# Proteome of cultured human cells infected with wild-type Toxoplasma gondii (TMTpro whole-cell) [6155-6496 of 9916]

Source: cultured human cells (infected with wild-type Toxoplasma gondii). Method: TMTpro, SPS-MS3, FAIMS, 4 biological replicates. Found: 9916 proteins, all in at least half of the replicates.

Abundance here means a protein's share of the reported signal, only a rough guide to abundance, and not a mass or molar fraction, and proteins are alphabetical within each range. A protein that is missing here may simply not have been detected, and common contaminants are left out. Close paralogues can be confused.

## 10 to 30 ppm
gene	name	organism
ABHD10	Palmitoyl-protein thioesterase ABHD10, mitochondrial	Homo sapiens
ACADSB	Short/branched chain specific acyl-CoA dehydrogenase, mitochondrial	Homo sapiens
ACTR8	Actin-related protein 8	Homo sapiens
ADAM17	Disintegrin and metalloproteinase domain-containing protein 17	Homo sapiens
ADARB1	Double-stranded RNA-specific editase 1	Homo sapiens
ALDH16A1	Aldehyde dehydrogenase family 16 member A1	Homo sapiens
AP1G1	AP-1 complex subunit gamma-1	Homo sapiens
AP2A2	AP-2 complex subunit alpha-2	Homo sapiens
ARFGAP2	ADP-ribosylation factor GTPase-activating protein 2	Homo sapiens
ARHGEF17	Rho guanine nucleotide exchange factor 17	Homo sapiens
ARHGEF7	Rho guanine nucleotide exchange factor 7	Homo sapiens
ARID4B	AT-rich interactive domain-containing protein 4B	Homo sapiens
ARIH1	E3 ubiquitin-protein ligase ARIH1	Homo sapiens
ATP6V0A2	V-type proton ATPase 116 kDa subunit a 2	Homo sapiens
BAP1	Ubiquitin carboxyl-terminal hydrolase BAP1	Homo sapiens
BCL2L1	Bcl-2-like protein 1	Homo sapiens
BECN1	Beclin-1	Homo sapiens
BID	BH3-interacting domain death agonist	Homo sapiens
BIN1	Myc box-dependent-interacting protein 1	Homo sapiens
BORCS6	BLOC-1-related complex subunit 6	Homo sapiens
C1D	Nuclear nucleic acid-binding protein C1D	Homo sapiens
CAMSAP1	Calmodulin-regulated spectrin-associated protein 1	Homo sapiens
CAPG	Macrophage-capping protein	Homo sapiens
CBR4	3-oxoacyl-[acyl-carrier-protein] reductase	Homo sapiens
CCNK	Cyclin-K	Homo sapiens
CD99	CD99 antigen	Homo sapiens
CDC34	Ubiquitin-conjugating enzyme E2 R1	Homo sapiens
CDK6	Cyclin-dependent kinase 6	Homo sapiens
CEP250	Centrosome-associated protein CEP250	Homo sapiens
CEP85	Centrosomal protein of 85 kDa	Homo sapiens
CFDP1	Craniofacial development protein 1	Homo sapiens
CHCHD1	Small ribosomal subunit protein mS37	Homo sapiens
CHTF18	Chromosome transmission fidelity protein 18 homolog	Homo sapiens
CIC	Protein capicua homolog	Homo sapiens
CNOT2	CCR4-NOT transcription complex subunit 2	Homo sapiens
CNTLN	Centlein	Homo sapiens
COL16A1	Collagen alpha-1(XVI) chain	Homo sapiens
COMTD1	Catechol O-methyltransferase domain-containing protein 1	Homo sapiens
CPSF4	Cleavage and polyadenylation specificity factor subunit 4	Homo sapiens
CST3	Cystatin-C	Homo sapiens
CT83	Kita-kyushu lung cancer antigen 1	Homo sapiens
CXADR	Coxsackievirus and adenovirus receptor	Homo sapiens
CYP20A1	Cytochrome P450 20A1	Homo sapiens
DBI	Acyl-CoA-binding protein	Homo sapiens
DCTN5	Dynactin subunit 5	Homo sapiens
DDRGK1	DDRGK domain-containing protein 1	Homo sapiens
DHCR7	7-dehydrocholesterol reductase	Homo sapiens
DIPK2A	Divergent protein kinase domain 2A	Homo sapiens
DIXDC1	Dixin	Homo sapiens
DNLZ	DNL-type zinc finger protein	Homo sapiens
DNM1	Dynamin-1	Homo sapiens
DOCK6	Dedicator of cytokinesis protein 6	Homo sapiens
DVL2	Segment polarity protein dishevelled homolog DVL-2	Homo sapiens
EEFSEC	Selenocysteine-specific elongation factor	Homo sapiens
EFNA1	Ephrin-A1	Homo sapiens
EIF2B4	Translation initiation factor eIF2B subunit delta	Homo sapiens
EML4	Echinoderm microtubule-associated protein-like 4	Homo sapiens
EPCAM	Epithelial cell adhesion molecule	Homo sapiens
EPN1	Epsin-1	Homo sapiens
ERMP1	Endoplasmic reticulum metallopeptidase 1	Homo sapiens
EXOC7	Exocyst complex component 7	Homo sapiens
FAM83D	Protein FAM83D	Homo sapiens
FBLL1	RNA 2'-O-methyltransferase FBLL1	Homo sapiens
FBXL6	F-box/LRR-repeat protein 6	Homo sapiens
FLYWCH1	FLYWCH-type zinc finger-containing protein 1	Homo sapiens
FLYWCH2	FLYWCH family member 2	Homo sapiens
GAP70	Gliding-associated protein GAP70	Toxoplasma gondii
GBA1	Lysosomal acid glucosylceramidase	Homo sapiens
GCFC2	Intron Large complex component GCFC2	Homo sapiens
GGCX	Vitamin K-dependent gamma-carboxylase	Homo sapiens
GPBP1	Vasculin	Homo sapiens
GPD1L	Glycerol-3-phosphate dehydrogenase 1-like protein	Homo sapiens
GSTO1	Glutathione S-transferase omega-1	Homo sapiens
GTSE1	G2 and S phase-expressed protein 1	Homo sapiens
GULP1	PTB domain-containing engulfment adapter protein 1	Homo sapiens
GUSB	Beta-glucuronidase	Homo sapiens
HAUS6	HAUS augmin-like complex subunit 6	Homo sapiens
HMGN3	High mobility group nucleosome-binding domain-containing protein 3	Homo sapiens
HSD17B8	(3R)-3-hydroxyacyl-CoA dehydrogenase	Homo sapiens
HSF1	Heat shock factor protein 1	Homo sapiens
INO80C	INO80 complex subunit C	Homo sapiens
INTS5	Integrator complex subunit 5	Homo sapiens
IQCD	Dynein regulatory complex protein 10	Homo sapiens
ITGA6	Integrin alpha-6	Homo sapiens
JMJD1C	Probable JmjC domain-containing histone demethylation protein 2C	Homo sapiens
KANK2	KN motif and ankyrin repeat domain-containing protein 2	Homo sapiens
KDM2B	Lysine-specific demethylase 2B	Homo sapiens
KRAS	GTPase KRas	Homo sapiens
KYNU	Kynureninase	Homo sapiens
L1CAM	Neural cell adhesion molecule L1	Homo sapiens
LAMA5	Laminin subunit alpha-5	Homo sapiens
LAMC3	Laminin subunit gamma-3	Homo sapiens
LRIF1	Ligand-dependent nuclear receptor-interacting factor 1	Homo sapiens
LSR	Lipolysis-stimulated lipoprotein receptor	Homo sapiens
MALSU1	Mitochondrial assembly of ribosomal large subunit protein 1	Homo sapiens
MAN1A2	Mannosyl-oligosaccharide 1,2-alpha-mannosidase IB	Homo sapiens
MED14	Mediator of RNA polymerase II transcription subunit 14	Homo sapiens
MEF2D	Myocyte-specific enhancer factor 2D	Homo sapiens
METTL18	Histidine protein methyltransferase 1 homolog	Homo sapiens
MGST1	Microsomal glutathione S-transferase 1	Homo sapiens
MLF2	Myeloid leukemia factor 2	Homo sapiens
MRPL18	Large ribosomal subunit protein uL18m	Homo sapiens
MRPL52	Large ribosomal subunit protein mL52	Homo sapiens
MRPS10	Small ribosomal subunit protein uS10m	Homo sapiens
MTAP	S-methyl-5'-thioadenosine phosphorylase	Homo sapiens
NACC1	Nucleus accumbens-associated protein 1	Homo sapiens
NDRG3	Protein NDRG3	Homo sapiens
NEDD4	E3 ubiquitin-protein ligase NEDD4	Homo sapiens
NEXN	Nexilin	Homo sapiens
NFIL3	Nuclear factor interleukin-3-regulated protein	Homo sapiens
NFIX	Nuclear factor 1	Homo sapiens
NIPSNAP3A	Protein NipSnap homolog 3A	Homo sapiens
NKX2-5	Homeobox protein Nkx-2.5	Homo sapiens
NOS1AP	Carboxyl-terminal PDZ ligand of neuronal nitric oxide synthase protein	Homo sapiens
NSL1	Kinetochore-associated protein NSL1 homolog	Homo sapiens
NSMCE3	Non-structural maintenance of chromosomes element 3 homolog	Homo sapiens
NTPCR	Cancer-related nucleoside-triphosphatase	Homo sapiens
NUCKS1	Nuclear ubiquitous casein and cyclin-dependent kinase substrate 1	Homo sapiens
NUDT19	Acyl-coenzyme A diphosphatase NUDT19	Homo sapiens
OARD1	ADP-ribose glycohydrolase OARD1	Homo sapiens
OTUB1	Ubiquitin thioesterase OTUB1	Homo sapiens
OXSM	3-oxoacyl-[acyl-carrier-protein] synthase, mitochondrial	Homo sapiens
PALM	Paralemmin-1	Homo sapiens
PAPSS1	Bifunctional 3'-phosphoadenosine 5'-phosphosulfate synthase 1	Homo sapiens
PAXIP1	PAX-interacting protein 1	Homo sapiens
PCDH17	Protocadherin-17	Homo sapiens
PCGF6	Polycomb group RING finger protein 6	Homo sapiens
PDCD10	Programmed cell death protein 10	Homo sapiens
PDCD7	Programmed cell death protein 7	Homo sapiens
PEX1	Peroxisomal ATPase PEX1	Homo sapiens
PFDN2	Prefoldin subunit 2	Homo sapiens
PHF8	Histone lysine demethylase PHF8	Homo sapiens
PIBF1	Progesterone-induced-blocking factor 1	Homo sapiens
PIK3R4	Phosphoinositide 3-kinase regulatory subunit 4	Homo sapiens
PLBD2	Putative phospholipase B-like 2	Homo sapiens
PMVK	Phosphomevalonate kinase	Homo sapiens
PNPLA4	Patatin-like phospholipase domain-containing protein 4	Homo sapiens
PODXL2	Podocalyxin-like protein 2	Homo sapiens
POLR1F	DNA-directed RNA polymerase I subunit RPA43	Homo sapiens
PON2	Serum paraoxonase/arylesterase 2	Homo sapiens
POU2F1/POU2F2/POU2F3	POU domain, class 2, transcription factor 1	Homo sapiens
PPIC	Peptidyl-prolyl cis-trans isomerase C	Homo sapiens
PPP4C	Serine/threonine-protein phosphatase 4 catalytic subunit	Homo sapiens
PRPSAP2	Phosphoribosyl pyrophosphate synthase-associated protein 2	Homo sapiens
PTPMT1	Phosphatidylglycerophosphatase and protein-tyrosine phosphatase 1	Homo sapiens
PUSL1	tRNA pseudouridine synthase-like 1	Homo sapiens
QRICH1	Transcriptional regulator QRICH1	Homo sapiens
RABEP1	Rab GTPase-binding effector protein 1	Homo sapiens
RBM42	RNA-binding protein 42	Homo sapiens
RFX5	DNA-binding protein RFX5	Homo sapiens
RHOT1	Mitochondrial Rho GTPase 1	Homo sapiens
RNF149	E3 ubiquitin-protein ligase RNF149	Homo sapiens
RNF17	RING finger protein 17	Homo sapiens
RPS6KB2	Ribosomal protein S6 kinase beta-2	Homo sapiens
RSRC2	Arginine/serine-rich coiled-coil protein 2	Homo sapiens
SAMD1	Sterile alpha motif domain-containing protein 1	Homo sapiens
SCARB2	Lysosome membrane protein 2	Homo sapiens
SCNM1	Sodium channel modifier 1	Homo sapiens
SELENOF	Selenoprotein F	Homo sapiens
SGO1	Shugoshin 1	Homo sapiens
SGPL1	Sphingosine-1-phosphate lyase 1	Homo sapiens
SH3BGRL3	SH3 domain-binding glutamic acid-rich-like protein 3	Homo sapiens
SH3PXD2B	SH3 and PX domain-containing protein 2B	Homo sapiens
SINHCAF	SIN3-HDAC complex-associated factor	Homo sapiens
SIPA1	Signal-induced proliferation-associated protein 1	Homo sapiens
SIPA1L1	Signal-induced proliferation-associated 1-like protein 1	Homo sapiens
SLC16A1	Monocarboxylate transporter 1	Homo sapiens
SLC2A3/SLC2A14	Solute carrier family 2, facilitated glucose transporter member 3	Homo sapiens
SLC4A7	Anion exchange protein	Homo sapiens
SNAP23	Synaptosomal-associated protein 23	Homo sapiens
SNX27	Sorting nexin-27	Homo sapiens
SRXN1	Sulfiredoxin-1	Homo sapiens
STK38	Serine/threonine-protein kinase 38	Homo sapiens
STX6	Syntaxin-6	Homo sapiens
STXBP1	Syntaxin-binding protein 1	Homo sapiens
SVIP	Small VCP/p97-interacting protein	Homo sapiens
TAOK1	Serine/threonine-protein kinase TAO1	Homo sapiens
TARBP1	tRNA (guanosine(18)-2'-O)-methyltransferase TARBP1	Homo sapiens
TCEAL4	Transcription elongation factor A protein-like 4	Homo sapiens
TCF12	Transcription factor 12	Homo sapiens
TCF3	Transcription factor E2-alpha	Homo sapiens
TFDP1	Transcription factor Dp-1	Homo sapiens
TGGT1_200290	Rhomboid-like protease	Toxoplasma gondii
TGGT1_200460	Uncharacterized protein	Toxoplasma gondii
TGGT1_202310	N(6)-L-threonylcarbamoyladenine synthase	Toxoplasma gondii
TGGT1_202850	Diphthine--ammonia ligase	Toxoplasma gondii
TGGT1_203510	Zinc finger, C3HC4 type (RING finger) domain-containing protein	Toxoplasma gondii
TGGT1_204100	eIF2 kinase IF2K-C	Toxoplasma gondii
TGGT1_204540	DUF367 domain-containing protein	Toxoplasma gondii
TGGT1_204880	Uncharacterized protein	Toxoplasma gondii
TGGT1_207130	SAG-related sequence SRS49A	Toxoplasma gondii
TGGT1_207590	Protein phosphatase	Toxoplasma gondii
TGGT1_209440	Uncharacterized protein	Toxoplasma gondii
TGGT1_211400	ATP-dependent RNA helicase	Toxoplasma gondii
TGGT1_211700	SAC3/GANP/THP3 conserved domain-containing protein	Toxoplasma gondii
TGGT1_212850	PI31 proteasome regulator C-terminal domain-containing protein	Toxoplasma gondii
TGGT1_213040	Cupin domain-containing protein	Toxoplasma gondii
TGGT1_214240	Bromodomain-containing protein	Toxoplasma gondii
TGGT1_214575	Uncharacterized protein	Toxoplasma gondii
TGGT1_214870	Ribosomal protein L9, N-terminal domain-containing protein	Toxoplasma gondii
TGGT1_215020	Uncharacterized protein	Toxoplasma gondii
TGGT1_215070	Ferredoxin	Toxoplasma gondii
TGGT1_215610	Uncharacterized protein	Toxoplasma gondii
TGGT1_216030A	VHS domain-containing protein	Toxoplasma gondii
TGGT1_216030B	Uncharacterized protein	Toxoplasma gondii
TGGT1_217665	Alba protein	Toxoplasma gondii
TGGT1_218200	UTP-monosaccharide-1-phosphate uridylyltransferase	Toxoplasma gondii
TGGT1_218720	non-specific serine/threonine protein kinase	Toxoplasma gondii
TGGT1_218880	Putative SF-assemblin	Toxoplasma gondii
TGGT1_220212	Pseudouridine synthase	Toxoplasma gondii
TGGT1_220350	tRNA ligases class II (D, K and N) domain-containing protein	Toxoplasma gondii
TGGT1_220910	HEAT repeat-containing protein	Toxoplasma gondii
TGGT1_221230	Tyrosine specific protein phosphatases domain-containing protein	Toxoplasma gondii
TGGT1_221500	protein-tyrosine-phosphatase	Toxoplasma gondii
TGGT1_222660	Leucine rich repeat-containing protein	Toxoplasma gondii
TGGT1_223130	tRNA:m(4)X modification enzyme TRM13	Toxoplasma gondii
TGGT1_223760	Uncharacterized protein	Toxoplasma gondii
TGGT1_224670	DnaJ domain-containing protein	Toxoplasma gondii
TGGT1_225090	Uncharacterized protein	Toxoplasma gondii
TGGT1_225560	Uncharacterized protein	Toxoplasma gondii
TGGT1_226780	Zinc finger, C3HC4 type (RING finger) domain-containing protein	Toxoplasma gondii
TGGT1_227660	Putative DNA methyltransferase 2	Toxoplasma gondii
TGGT1_227952	14-3-3 superfamily protein	Toxoplasma gondii
TGGT1_229460	SWI2/SNF2-containing protein	Toxoplasma gondii
TGGT1_230050	Large ribosomal subunit protein uL3m	Toxoplasma gondii
TGGT1_231380	DNA-directed RNA polymerase II RPB4	Toxoplasma gondii
TGGT1_235660	Transmembrane protein	Toxoplasma gondii
TGGT1_236530	Defective in cullin neddylation protein	Toxoplasma gondii
TGGT1_237210	Tyrosine kinase-like (TKL) protein	Toxoplasma gondii
TGGT1_237570	[phosphatase 2A protein]-leucine-carboxy methyltransferase	Toxoplasma gondii
TGGT1_239410	RNA recognition motif protein	Toxoplasma gondii
TGGT1_240890	Probable ATP-dependent 6-phosphofructokinase	Toxoplasma gondii
TGGT1_244370	Putative TDC1	Toxoplasma gondii
TGGT1_244870B	Putative quinone oxidoreductase	Toxoplasma gondii
TGGT1_246620	G10 family protein	Toxoplasma gondii
TGGT1_246670	Uncharacterized protein	Toxoplasma gondii
TGGT1_248270	Zinc finger (CCCH type) motif-containing protein	Toxoplasma gondii
TGGT1_249910	Putative mitochondria-associated granulocyte macrophage CSF signaling molecule	Toxoplasma gondii
TGGT1_250090	Uncharacterized protein	Toxoplasma gondii
TGGT1_250760	Pentatricopeptide repeat domain-containing protein	Toxoplasma gondii
TGGT1_250790	Phosphatidate phosphatase APP1 catalytic domain-containing protein	Toxoplasma gondii
TGGT1_250955	KRUF family protein	Toxoplasma gondii
TGGT1_252380	PhoD-like phosphatase metallophosphatase domain-containing protein	Toxoplasma gondii
TGGT1_253890	Peptidase M16 inactive domain-containing protein	Toxoplasma gondii
TGGT1_253990	Uncharacterized protein	Toxoplasma gondii
TGGT1_254220	RRM domain-containing protein	Toxoplasma gondii
TGGT1_257340	Ras family protein	Toxoplasma gondii
TGGT1_260140	mannose-6-phosphate isomerase	Toxoplasma gondii
TGGT1_260380	Uncharacterized protein	Toxoplasma gondii
TGGT1_261430	Transmembrane protein	Toxoplasma gondii
TGGT1_262520	Putative cyclophilin	Toxoplasma gondii
TGGT1_262640	Cg8 family protein	Toxoplasma gondii
TGGT1_263510	Spc97 / Spc98 family protein	Toxoplasma gondii
TGGT1_263785	Phosphatidate cytidylyltransferase	Toxoplasma gondii
TGGT1_264710	Bucentaur or craniofacial development domain-containing protein	Toxoplasma gondii
TGGT1_264880	NEDD8-activating enzyme E1 catalytic subunit	Toxoplasma gondii
TGGT1_265830	Phosphodiesterase/alkaline phosphatase D family protein	Toxoplasma gondii
TGGT1_267750	Uncharacterized protein	Toxoplasma gondii
TGGT1_268280	'chromo' (CHRromatin Organization MOdifier) domain-containing protein	Toxoplasma gondii
TGGT1_268730	Glutaredoxin-related protein	Toxoplasma gondii
TGGT1_268980	Transmembrane protein	Toxoplasma gondii
TGGT1_269410	STEEP1 domain-containing protein	Toxoplasma gondii
TGGT1_269960	14-3-3 superfamily protein	Toxoplasma gondii
TGGT1_269970	Transmembrane protein	Toxoplasma gondii
TGGT1_270980	Phosphoglycerate mutase family protein	Toxoplasma gondii
TGGT1_271280	60S ribosome subunit biogenesis protein NIP7 homolog	Toxoplasma gondii
TGGT1_271880	B-box zinc finger domain-containing protein	Toxoplasma gondii
TGGT1_272520	Uncharacterized protein	Toxoplasma gondii
TGGT1_276130	Dipeptidyl peptidase 1	Toxoplasma gondii
TGGT1_277690	DUF1279 domain-containing protein	Toxoplasma gondii
TGGT1_278030	Transmembrane protein	Toxoplasma gondii
TGGT1_278500	Cap-specific mRNA (nucleoside-2'-O-)-methyltransferase 2	Toxoplasma gondii
TGGT1_278550	Elongation factor Tu GTP binding domain-containing protein	Toxoplasma gondii
TGGT1_280760	RUB1 conjugating enzyme	Toxoplasma gondii
TGGT1_280780	Dihydrouridine synthase (Dus) protein	Toxoplasma gondii
TGGT1_285660B	DEAD/DEAH box helicase domain-containing protein	Toxoplasma gondii
TGGT1_286620	S1 RNA binding domain-containing protein	Toxoplasma gondii
TGGT1_288600	WD domain, G-beta repeat-containing protein	Toxoplasma gondii
TGGT1_288700	RecF/RecN/SMC N terminal domain-containing protein	Toxoplasma gondii
TGGT1_289800	GOLD domain-containing protein	Toxoplasma gondii
TGGT1_289820	TBC domain-containing protein	Toxoplasma gondii
TGGT1_290650	Uncharacterized protein	Toxoplasma gondii
TGGT1_290840	Serine protease	Toxoplasma gondii
TGGT1_290990	HEAT repeat-containing protein	Toxoplasma gondii
TGGT1_293730	DHHC zinc finger domain-containing protein	Toxoplasma gondii
TGGT1_294430	Protein SDA1	Toxoplasma gondii
TGGT1_296010	1-phosphatidylinositol 4-kinase	Toxoplasma gondii
TGGT1_297730	Transcription elongation factor 1 homolog	Toxoplasma gondii
TGGT1_297870	Uncharacterized protein	Toxoplasma gondii
TGGT1_297900	Uncharacterized protein	Toxoplasma gondii
TGGT1_299250	Uncharacterized protein	Toxoplasma gondii
TGGT1_300020	ATP-dependent metallopeptidase HflB subfamily protein	Toxoplasma gondii
TGGT1_300380	Putative endoplasmic reticulum oxidoreductin	Toxoplasma gondii
TGGT1_305090	Kinase binding protein cgi-121 protein	Toxoplasma gondii
TGGT1_305320	mRNA guanylyltransferase	Toxoplasma gondii
TGGT1_305870	Dolichyl-diphosphooligosaccharide--protein glycosyltransferase subunit OST2	Toxoplasma gondii
TGGT1_306040	CHY zinc finger protein	Toxoplasma gondii
TGGT1_306310	RecF/RecN/SMC N terminal domain-containing protein	Toxoplasma gondii
TGGT1_306380	U1 zinc finger protein	Toxoplasma gondii
TGGT1_307010	Histone lysine demethylase JMJC1/KDM5D/JARID1D	Toxoplasma gondii
TGGT1_309090	Uncharacterized protein	Toxoplasma gondii
TGGT1_310380	Brix domain containing protein	Toxoplasma gondii
TGGT1_311040	Uncharacterized protein	Toxoplasma gondii
TGGT1_311110	Ubiquitin-fold modifier 1	Toxoplasma gondii
TGGT1_311310	Serine/threonine-protein phosphatase	Toxoplasma gondii
TGGT1_311860	Uncharacterized protein	Toxoplasma gondii
TGGT1_312190	Uncharacterized protein	Toxoplasma gondii
TGGT1_312570	CMGC kinase, MAPK family (ERK) MAPK-1	Toxoplasma gondii
TGGT1_313060	Translation initiation factor eIF2B subunit beta	Toxoplasma gondii
TGGT1_316710	Transmembrane protein	Toxoplasma gondii
TGGT1_318210	Uncharacterized protein	Toxoplasma gondii
TGGT1_318370	Transmembrane protein	Toxoplasma gondii
TGGT1_319540	EF-hand domain-containing protein	Toxoplasma gondii
TGGT1_321290	Pre-mRNA-splicing factor 18	Toxoplasma gondii
TGGT1_321370	Uncharacterized protein	Toxoplasma gondii
TGGT1_321630	RNA recognition motif-containing protein	Toxoplasma gondii
TNFRSF12A	Tumor necrosis factor receptor superfamily member 12A	Homo sapiens
TTC17	Tetratricopeptide repeat protein 17	Homo sapiens
TTC5	Tetratricopeptide repeat protein 5	Homo sapiens
TUBB8	Tubulin beta-8 chain	Homo sapiens
TXNDC15	Thioredoxin domain-containing protein 15	Homo sapiens
TYMS	Thymidylate synthase	Homo sapiens
TYSND1	Peroxisomal leader peptide-processing protease	Homo sapiens
URB2	Unhealthy ribosome biogenesis protein 2 homolog	Homo sapiens
UROD	Uroporphyrinogen decarboxylase	Homo sapiens
USP21	Ubiquitin carboxyl-terminal hydrolase 21	Homo sapiens
UTP23	rRNA-processing protein UTP23 homolog	Homo sapiens
VARS2	Valine--tRNA ligase, mitochondrial	Homo sapiens
VEZF1	Vascular endothelial zinc finger 1	Homo sapiens
VPS33B	Vacuolar protein sorting-associated protein 33B	Homo sapiens
WNK1	Serine/threonine-protein kinase WNK1	Homo sapiens
XPO5	Exportin-5	Homo sapiens
XRCC4	DNA repair protein XRCC4	Homo sapiens
YRDC	Threonylcarbamoyl-AMP synthase	Homo sapiens
YTHDF1	YTH domain-containing family protein 1	Homo sapiens
ZBTB1	Zinc finger and BTB domain-containing protein 1	Homo sapiens
ZBTB7A	Zinc finger and BTB domain-containing protein 7A	Homo sapiens
ZC3H7A	Zinc finger CCCH domain-containing protein 7A	Homo sapiens
ZC3H7B	Zinc finger CCCH domain-containing protein 7B	Homo sapiens
ZEB1	Zinc finger E-box-binding homeobox 1	Homo sapiens
ZNF143	Zinc finger protein 143	Homo sapiens
ZNF830	Zinc finger protein 830	Homo sapiens